Putative DNA-binding protein At1g48610 (At1g48610) in Arabidopsis thaliana

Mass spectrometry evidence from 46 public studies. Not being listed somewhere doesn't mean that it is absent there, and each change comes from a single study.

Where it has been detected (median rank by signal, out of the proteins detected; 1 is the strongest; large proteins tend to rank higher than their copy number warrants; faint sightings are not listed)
• mature pollen [#270 of 3700 (1 study)]
• leaf trichomes [#470 of 940 (1 study)]
• whole plant [#1100 of 4600 (5 studies, 1000 to 3500)]
• seed [#1300 of 4600 (2 studies, 970 to 1600)]
• cultured cells [#1500 of 3500 (1 study)]
• embryo [#1100 of 1900 (1 study)]
• seedling [#1800 of 4300 (13 studies, middle half 1200 to 2300)]
• leaf [#1500 of 3000 (7 studies, 1100 to 2100)]
• root [#2300 of 6600 (5 studies, 650 to 4200)]
• cell suspension culture [#2000 of 4800 (1 study)]
• rosette [#2000 of 4600 (2 studies, 1800 to 2200)]
• shoot [#2400 of 5200 (4 studies, 1700 to 3800)]

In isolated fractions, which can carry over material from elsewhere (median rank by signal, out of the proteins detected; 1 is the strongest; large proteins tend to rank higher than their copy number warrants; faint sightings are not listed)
• leaf nuclei, nuclear extract [#19 of 1600 (1 study)]
• leaf, cell wall [#61 of 2300 (1 study)]
• seed, polysomes [#140 of 5300 (1 study)]
• inflorescence, nuclei-enriched extract [#140 of 3200 (1 study)]
• seed, monosomes [#320 of 6300 (1 study)]
• leaf, thylakoid membranes [#390 of 2000 (1 study)]

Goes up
• 72 h white light vs 0 h (etiolated) — whole seedlings of Arabidopsis thaliana Col-0 grown 3 days in the dark — 1.6-fold (n=3)

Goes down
• ctu2 mutant vs wild type — roots of 15-day-old Arabidopsis thaliana seedlings — 1.5-fold (n=6)
• 72 h vs 48 h after imbibition — seeds of Arabidopsis thaliana Col-0 — 2.5-fold (n=3)
• imbibed (48 h) vs freshly harvested seeds, polysomal fraction — seeds of Arabidopsis thaliana accession Col-0 — 8.2-fold (n=3)
• imbibed (48 h) vs after-ripened seeds, monosomal fraction — seeds of Arabidopsis thaliana accession Cvi-0 — 4.5-fold (n=3)
• Cvi-0 vs Col-0, imbibed seeds, monosomal fraction — seeds of Arabidopsis thaliana accession Cvi-0 vs seeds of Arabidopsis thaliana accession Col-0 — 7.7-fold (n=3)
• Cvi-0 vs Col-0, imbibed seeds, polysomal fraction — seeds of Arabidopsis thaliana accession Cvi-0 vs seeds of Arabidopsis thaliana accession Col-0 — 4.6-fold (n=3)
• 150 mM NaCl for 2 days vs untreated, in Col-0 — seedlings of Arabidopsis thaliana Col-0 — 3.3-fold (n=3)
• nitrogen starvation vs control with nitrogen, in atg7 knockout — Arabidopsis thaliana plants — 6.7-fold (n=4)
• nitrogen starvation vs control with nitrogen, in atg8 nine-gene mutant — Arabidopsis thaliana plants — 1.9-fold (n=4)

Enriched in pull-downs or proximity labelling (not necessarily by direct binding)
• sorted phyB photobodies vs pre-sorted nuclear extract — nuclear extract from leaves of Arabidopsis thaliana PHYB-GFP phyB-9 plants — 2.7-fold (n=2)
• GBPL3-TurboID-3HA pull-down vs wild-type control pull-down — streptavidin pull-downs from biotin-treated 7-day-old Arabidopsis thaliana seedlings — 2.5-fold (n=2)
• histone H2B-TurboID pull-down vs nuclear TurboID-YFP control — biotin-labelled streptavidin pull-downs from transgenic Arabidopsis thaliana seedlings expressing nuclear TurboID-YFP — 11-fold (n=3)
• ACINUS-VENUS-TurboID pull-down vs YFP-TurboID control pull-down — anti-GFP pull-downs from total extracts of 10-day-old Arabidopsis thaliana seedlings — quantified only in ACINUS bait (n=3)
• ACINUS-VENUS-TurboID pull-down vs YFP-TurboID control pull-down — anti-GFP pull-downs from nucleus-enriched extracts of 10-day-old Arabidopsis thaliana seedlings — quantified only in ACINUS bait (n=3)

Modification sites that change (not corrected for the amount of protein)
• K143 ubiquitination (K-ε-GG) (Q94AD1): dexamethasone (10 µM, 6 h, VND7 induction) vs mock, in VND7-VP16-GR line — 10-day-old Arabidopsis thaliana seedlings — quantified only in VND7 mock (n=4)